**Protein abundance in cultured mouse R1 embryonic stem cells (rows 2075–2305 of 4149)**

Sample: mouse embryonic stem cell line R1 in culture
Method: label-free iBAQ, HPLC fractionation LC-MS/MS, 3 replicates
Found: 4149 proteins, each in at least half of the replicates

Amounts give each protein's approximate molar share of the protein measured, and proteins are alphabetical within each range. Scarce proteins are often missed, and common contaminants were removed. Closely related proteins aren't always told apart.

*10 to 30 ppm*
Acetyl-CoA acetyltransferase, cytosolic (Acat2); Adhesion G protein-coupled receptor E5 (Adgre5); Proteasomal ubiquitin receptor ADRM1 (Adrm1); ATPase family gene 2 protein homolog A (Afg2a); 1-acyl-sn-glycerol-3-phosphate acyltransferase alpha (Agpat1); Adenylate kinase isoenzyme 1 (Ak1); Aldo-keto reductase family 1 member A1 (Akr1a1); Aminopeptidase N (Anpep); AP-1 complex subunit mu-1 (Ap1m1); DNA dC->dU-editing enzyme APOBEC-3 (Apobec3); ADP-ribosylation factor GTPase-activating protein 1 (Arfgap1); Adipocyte-related X-chromosome expressed sequence 2 (Arxes2); Ataxin-2 (Atxn2); B-cell receptor-associated protein 29 (Bcap29); Bcl-2-like protein 1 (Bcl2l1); Bcl-2-like protein 11 (Bcl2l11); Cell adhesion molecule 1 (Cadm1); Calpain small subunit 1 (Capns1); Coiled-coil domain-containing protein 134 (Ccdc134); Coiled-coil domain-containing protein 25 (Ccdc25); Coiled-coil domain-containing protein 43 (Ccdc43); CD2-associated protein (Cd2ap); Cell division cycle-associated protein 3 (Cdca3); Threonylcarbamoyladenosine tRNA methylthiotransferase (Cdkal1); Cofilin-2 (Cfl2); CGG triplet repeat-binding protein 1 (Cggbp1); Calcium homeostasis endoplasmic reticulum protein (Cherp); Cytoskeleton-associated protein 5 (Ckap5); Chloride intracellular channel protein 1 (Clic1); UMP-CMP kinase (Cmpk1).
CKLF-like MARVEL transmembrane domain-containing protein 7 (Cmtm7); CCR4-NOT transcription complex subunit 10 (Cnot10); CCR4-NOT transcription complex subunit 11 (Cnot11); Collagen alpha-1(IV) chain (Col4a1); COP9 signalosome complex subunit 8 (Cops8); Protein CREG1 (Creg1); Quinone oxidoreductase (Cryz); Casein kinase I isoform alpha (Csnk1a1); Cystatin-C (Cst3); Cleavage stimulation factor subunit 2 (Cstf2); Cytoplasmic FMR1-interacting protein 1 (Cyfip1); Cytochrome P450 20A1 (Cyp20a1); Drebrin-like protein (Dbnl); ATP-dependent RNA helicase DDX3Y (Ddx3y); Diablo IAP-binding mitochondrial protein (Diablo); DnaJ homolog subfamily B member 1 (Dnajb1); Dedicator of cytokinesis protein 6 (Dock6); Dolichyldiphosphatase 1 (Dolpp1); Developmental pluripotency-associated protein 2 (Dppa2); Developmental pluripotency-associated protein 4 (Dppa4); D-aminoacyl-tRNA deacylase 2 (Dtd2); EH domain-containing protein 4 (Ehd4); ER membrane protein complex subunit 6 (Emc6); Ectonucleotide pyrophosphatase/phosphodiesterase family member 3 (Enpp3); Epidermal growth factor receptor substrate 15-like 1 (Eps15l1); S-formylglutathione hydrolase (Esd); Steroid hormone receptor ERR2 (Esrrb); Extended synaptotagmin-2 (Esyt2); Exosome complex component RRP41 (Exosc4); Exosome complex component RRP43 (Exosc8).
Histone-lysine N-methyltransferase EZH2 (Ezh2); Protein FAM98A (Fam98a); Flotillin-1 (Flot1); Protein FRG1 (Frg1); Ferritin light chain 1 (Ftl1); N-acetylgalactosaminyltransferase 7 (Galnt7); Glutamyl-tRNA(Gln) amidotransferase subunit C, mitochondrial (Gatc); Lysosomal acid glucosylceramidase (Gba1); Stalled ribosome sensor GCN1 (Gcn1); Glucose-induced degradation protein 8 homolog (Gid8); GRB10-interacting GYF protein 2 (Gigyf2); PDZ domain-containing protein GIPC1 (Gipc1); Gap junction alpha-1 protein (Gja1); Glutaminase liver isoform, mitochondrial (Gls2); Glutamine synthetase (Glul); Glia maturation factor beta (Gmfb); GMP synthase [glutamine-hydrolyzing] (Gmps); N-acetylglucosamine-6-sulfatase (Gns); Golgin subfamily A member 7 (Golga7); Retinoic acid-induced protein 3 (Gprc5a); Glutamate-rich WD repeat-containing protein 1 (Grwd1); Glycogen synthase kinase-3 beta (Gsk3b); Translation factor Guf1, mitochondrial (Guf1); Host cell factor 1 (Hcfc1); Lymphocyte-specific helicase (Hells); (3R)-3-hydroxyacyl-CoA dehydrogenase (Hsd17b8); Protein Red (Ik); Scaffold protein ILK (Ilk); Importin-7 (Ipo7); IST1 homolog (Ist1).
Inositol 1,4,5-trisphosphate-gated calcium channel ITPR3 (Itpr3); KH domain-containing, RNA-binding, signal transduction-associated protein 3 (Khdrbs3); KRR1 small subunit processome component homolog (Krr1); Lysosomal-associated transmembrane protein 4A (Laptm4a); L-lactate dehydrogenase B chain (Ldhb); Octanoyl-[acyl-carrier-protein]:protein N-octanoyltransferase LIPT2, mitochondrial (Lipt2); Lethal(2) giant larvae protein homolog 1 (Llgl1); Leucine-rich repeat-containing protein 47 (Lrrc47); Leucine-rich repeat flightless-interacting protein 2 (Lrrfip2); Acyl-protein thioesterase 2 (Lypla2); Methyl-CpG-binding domain protein 3 (Mbd3); Mapk-regulated corepressor-interacting protein 1 (Mcrip1); Glutathione S-transferase 3, mitochondrial (Mgst3); Ubiquitin carboxyl-terminal hydrolase MINDY-1 (Mindy1); Neprilysin (Mme); Adenylyltransferase and sulfurtransferase MOCS3 (Mocs3); Mortality factor 4-like protein 1 (Morf4l1); RNA-binding protein Musashi homolog 1 (Msi1); Methionine-R-sulfoxide reductase B2, mitochondrial (Msrb2); Mitochondrial fission process protein 1 (Mtfp1); N-alpha-acetyltransferase 11 (Naa11); N-alpha-acetyltransferase 15, NatA auxiliary subunit (Naa15); N-alpha-acetyltransferase 25, NatB auxiliary subunit (Naa25); Nicotinamide phosphoribosyltransferase (Nampt); Neutral cholesterol ester hydrolase 1 (Nceh1); NADH dehydrogenase (ubiquinone) complex I, assembly factor 6 (Ndufaf6); Protein Niban 2 (Niban2); Nischarin (Nisch); RNA-binding protein NOB1 (Nob1); NPC intracellular cholesterol transporter 1 (Npc1).
5'-nucleotidase domain-containing protein 3 (Nt5dc3); ADP-sugar pyrophosphatase (Nudt5); Nuclear pore complex protein Nup54 (Nup54); Optic atrophy 3 protein homolog (Opa3); Oxysterol-binding protein-related protein 11 (Osbpl11); tRNA N6-adenosine threonylcarbamoyltransferase, mitochondrial (Osgepl1); Ubiquitin thioesterase OTUB1 (Otub1); 3-oxoacyl-[acyl-carrier-protein] synthase, mitochondrial (Oxsm); Protein kinase C and casein kinase substrate in neurons protein 2 (Pacsin2); Serine/threonine-protein kinase PAK 2 (Pak2); PRKC apoptosis WT1 regulator protein (Pawr); Prenylcysteine oxidase 1 (Pcyox1); Programmed cell death protein 10 (Pdcd10); Protein RRP5 homolog (Pdcd11); [Pyruvate dehydrogenase (acetyl-transferring)] kinase isozyme 2, mitochondrial (Pdk2); Sister chromatid cohesion protein PDS5 homolog A (Pds5a); Pyridoxal-dependent decarboxylase domain-containing protein 1 (Pdxdc1); Retrotransposon-derived protein PEG10 (Peg10); Prefoldin subunit 1 (Pfdn1); Prefoldin subunit 6 (Pfdn6); GPI inositol-deacylase (Pgap1); Putative phospholipase B-like 2 (Plbd2); 5'-3' exonuclease PLD3 (Pld3); Pleiotropic regulator 1 (Plrg1); RNA-binding protein PNO1 (Pno1); Polymerase delta-interacting protein 3 (Poldip3); DNA-directed RNA polymerases I and III subunit RPAC1 (Polr1c); POU domain, class 5, transcription factor 1 (Pou5f1); Nuclear inhibitor of protein phosphatase 1 (Ppp1r8); Serine/threonine-protein phosphatase 4 regulatory subunit 4 (Ppp4r4).
Prolyl endopeptidase-like (Prepl); Protein kinase C iota type (Prkci); Protein arginine N-methyltransferase 5 (Prmt5); U4/U6 small nuclear ribonucleoprotein Prp4 (Prpf4); Pre-mRNA-processing factor 6 (Prpf6); Phosphoribosyl pyrophosphate synthase-associated protein 1 (Prpsap1); 26S proteasome non-ATPase regulatory subunit 5 (Psmd5); Proteasome assembly chaperone 1 (Psmg1); Proline/serine-rich coiled-coil protein 1 (Psrc1); Prostaglandin F2 receptor negative regulator (Ptgfrn); Tyrosine-protein phosphatase non-receptor type 2 (Ptpn2); Pituitary tumor-transforming gene 1 protein-interacting protein (Pttg1ip); Pumilio homolog 3 (Pum3); Pseudouridylate synthase 1 homolog (Pus1); E3 SUMO-protein ligase RanBP2 (Ranbp2); Splicing factor 45 (Rbm17); RNA-binding protein 28 (Rbm28); Rabenosyn-5 (Rbsn); RELT-like protein 1 (Rell1); Replication factor C subunit 2 (Rfc2); GTP-binding protein Rheb (Rheb); Telomere-associated protein RIF1 (Rif1); E3 ubiquitin-protein ligase RNF114 (Rnf114); E3 ubiquitin-protein ligase RING2 (Rnf2); Ribosomal protein S6 kinase alpha-1 (Rps6ka1); Ribonucleoside-diphosphate reductase large subunit (Rrm1); Probable ribosome biogenesis protein RLP24 (Rsl24d1); SAYSvFN domain-containing protein 1 (Saysd1); Selenoprotein H (Selenoh); Ethanolaminephosphotransferase 1 (Selenoi).
Sentrin-specific protease 3 (Senp3); Nucleotide exchange factor SIL1 (Sil1); Solute carrier family 25 member 36 (Slc25a36); Y+L amino acid transporter 1 (Slc7a7); Small acidic protein (Smap); SWI/SNF-related matrix-associated actin-dependent regulator of chromatin subfamily A member 4 (Smarca4); Survival of motor neuron-related-splicing factor 30 (Smndc1); Sphingomyelin phosphodiesterase 2 (Smpd2); Acid sphingomyelinase-like phosphodiesterase 3b (Smpdl3b); Osteopontin (Spp1); SPRY domain-containing protein 7 (Spryd7); Proto-oncogene tyrosine-protein kinase Src (Src); SRSF protein kinase 2 (Srpk2); Serine/arginine-rich splicing factor 9 (Srsf9); Signal transducing adapter molecule 2 (Stam2); Syntaxin-6 (Stx6); Synaptophysin-like protein 1 (Sypl1); Transgelin (Tagln); Threonine--tRNA ligase 1, cytoplasmic (Tars1); Acyl-coenzyme A thioesterase THEM4 (Them4); Transmembrane protein 209 (Tmem209); Transmembrane protein 41B (Tmem41b); Transmembrane protein 87A (Tmem87a); Tropomodulin-3 (Tmod3); Toll-interacting protein (Tollip); Nucleoprotein TPR (Tpr); Transformer-2 protein homolog alpha (Tra2a); E3 ubiquitin-protein ligase TRIP12 (Trip12); Tumor protein p53-inducible protein 11 (Trp53i11); Tumor susceptibility gene 101 protein (Tsg101).
Tetraspanin-13 (Tspan13); Pre-rRNA-processing protein TSR1 homolog (Tsr1); Tubulin beta-3 chain (Tubb3); Dolichyl-diphosphooligosaccharide--protein glycosyltransferase subunit TUSC3 (Tusc3); Twinfilin-1 (Twf1); Thioredoxin domain-containing protein 15 (Txndc15); Ubiquitin-conjugating enzyme E2 E1 (Ube2e1); Ubiquitin-conjugating enzyme E2 K (Ube2k); Ubiquitin domain-containing protein UBFD1 (Ubfd1); Ubiquilin-1 (Ubqln1); Ubiquitin carboxyl-terminal hydrolase isozyme L3 (Uchl3); Ubiquitin recognition factor in ER-associated degradation protein 1 (Ufd1); Vesicle transport protein USE1 (Use1); Ubiquitin carboxyl-terminal hydrolase 9X (Usp9x); Prefoldin subunit 3 (Vbp1); von Willebrand factor A domain-containing protein 8 (Vwa8); WASH complex subunit 1 (Washc1); WD repeat-containing protein 82 (Wdr82); YTH domain-containing family protein 3 (Ythdf3); Zinc finger protein 106 (Znf106); Centromere/kinetochore protein zw10 homolog (Zw10).